== Dchs1 (Protocadherin-16) in Mus musculus ==

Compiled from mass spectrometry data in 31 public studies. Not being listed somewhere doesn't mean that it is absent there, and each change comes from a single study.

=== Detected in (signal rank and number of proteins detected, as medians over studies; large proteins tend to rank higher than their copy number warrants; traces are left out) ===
* ovary; no. 760 of 7900 (1 study)
* embryo head; no. 1100 of 7400 (1 study)
* quadriceps muscle; no. 1200 of 4000 (1 study)
* somites; no. 2300 of 7500 (1 study)
* anterior presomitic mesoderm; no. 2400 of 7500 (1 study)
* cortical neurons; no. 2500 of 7700 (2 studies, 1300 to 3700)
* embryonic cerebral cortex; no. 2100 of 5300 (1 study)
* posterior presomitic mesoderm; no. 2700 of 7400 (1 study)
* neural stem cells; no. 2600 of 6500 (2 studies, 2400 to 2800)
* blood plasma; no. 1700 of 2400 (1 study)
* lung; no. 3200 of 8000 (2 studies, 230 to 6200)
* primary neurons; no. 3800 of 9200 (1 study)
* neocortex; no. 2900 of 5100 (1 study)
* brain; no. 3500 of 7300 (4 studies, 500 to 5800)
* thoracic aorta; no. 3700 of 7900 (1 study)
* heart; no. 3200 of 4900 (1 study)
* neuroblastoma tumor; no. 4100 of 8200 (2 studies, 3700 to 4500)
* subcutaneous white adipose tissue; no. 3800 of 6100 (1 study)
* colon; no. 4600 of 7500 (1 study)
* kidney; no. 5100 of 8700 (2 studies, 4200 to 6000)
* hippocampal neurons; no. 5000 of 8000 (1 study)
* striatum; no. 6100 of 8800 (1 study)

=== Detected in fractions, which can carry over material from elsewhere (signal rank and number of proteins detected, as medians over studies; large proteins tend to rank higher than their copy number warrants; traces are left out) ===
* astrocytes, culture medium; no. 780 of 3400 (1 study)
* dermal microvascular endothelial cells, extracellular vesicles; no. 920 of 3300 (1 study)

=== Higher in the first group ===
* cytoplasmic fraction of bone marrow cells from INR leukemic mice co-cultured with bone marrow endothelial cells; Compound 27 Elovl1 inhibitor (5 days) vs vehicle: 2.6× (n=3)
* membrane fraction of bone marrow cells from INR leukemic mice co-cultured with bone marrow endothelial cells; Compound 27 Elovl1 inhibitor (7 days) vs vehicle: 1.9× (n=3)

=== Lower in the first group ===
* brain of C57BL/6J mice; 4 weeks vs 1 week of age: 3.7× (n=9)

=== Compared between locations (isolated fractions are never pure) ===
* Mus musculus; liver vs brain: 1.5× lower (n=2)